**Ring-infected erythrocyte surface antigen (PF3D7_0102200), Plasmodium falciparum**

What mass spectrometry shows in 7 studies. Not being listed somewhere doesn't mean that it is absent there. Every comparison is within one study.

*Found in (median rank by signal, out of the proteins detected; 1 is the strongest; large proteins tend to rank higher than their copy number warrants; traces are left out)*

- asexual blood stage (Plasmodium falciparum with Homo sapiens) [rank 45 of 5900 (1 study)]
- cultured cells [rank 46 of 3500 (3 studies, 12 to 420)]
- cultured cells (Plasmodium falciparum with Homo sapiens) [rank 53 of 2500 (1 study)]
- gametocytes [rank 170 of 4300 (1 study)]

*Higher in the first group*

- Plasmodium falciparum IGP2 gametocytes in cultured human red blood cells; DPL deletion vs wild type, day 9: 2.2× (n=4)
- Plasmodium falciparum IGP2 gametocytes in cultured human red blood cells; DPL deletion vs wild type, day 12: 2.2× (n=4)

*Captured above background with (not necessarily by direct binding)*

- streptavidin pull-downs from Plasmodium falciparum PfPhIL1-BirA-GFP blood-stage parasites vs streptavidin pull-downs from Plasmodium falciparum 3D7 blood-stage parasites; PhIL1-BirA-GFP with biotin vs wild-type 3D7 with biotin: 4.9× (n=2)
- streptavidin pull-downs from Plasmodium falciparum PfPhIL1-BirA-GFP blood-stage parasites, biotinylated peptide eluate vs streptavidin pull-downs from Plasmodium falciparum 3D7 blood-stage parasites, biotinylated peptide eluate; PhIL1-BirA-GFP with biotin vs wild-type 3D7 with biotin: 3.1× (n=2)
- probe pull-downs from saponin-freed Plasmodium falciparum 3D7 blood-stage parasites; probe 1590 pull-down vs DMSO control: quantified only in probe 1590 (n=3)
- probe pull-downs from saponin-freed Plasmodium falciparum 3D7 blood-stage parasites; probe 1591 pull-down vs DMSO control: quantified only in probe 1591 (n=3)